== Amuc_0201 – Carboxyl transferase in Akkermansia muciniphila [B2UM96] ==

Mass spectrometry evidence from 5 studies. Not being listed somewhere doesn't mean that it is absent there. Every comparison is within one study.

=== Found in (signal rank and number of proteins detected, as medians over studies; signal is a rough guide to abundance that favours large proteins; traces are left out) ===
cultured cells | no. 110 of 710 (3 studies, 27 to 250)
feces (Mus musculus with Bacteroides caecimuris with Akkermansia muciniphila) | no. 1000 of 3900 (1 study)

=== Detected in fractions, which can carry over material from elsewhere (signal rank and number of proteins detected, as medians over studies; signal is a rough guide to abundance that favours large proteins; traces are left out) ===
cultured cells, EV-free supernatant | no. 140 of 1000 (1 study)

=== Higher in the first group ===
added Akkermansia muciniphila vs Bacteroides caecimuris alone, in control mice, in feces of gnotobiotic mice colonized with Bacteroides caecimuris: quantified only in wild type, +Akkermansia (n=6)
added Akkermansia muciniphila vs Bacteroides caecimuris alone, in Hsp60-deleted mice, in feces of gnotobiotic mice colonized with Bacteroides caecimuris: quantified only in Hsp60 deletion, +Akkermansia (n=6)

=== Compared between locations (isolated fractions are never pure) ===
extracellular vesicles vs EV-free supernatant, in secreted fractions of Akkermansia muciniphila culture medium: 7x lower (n=3)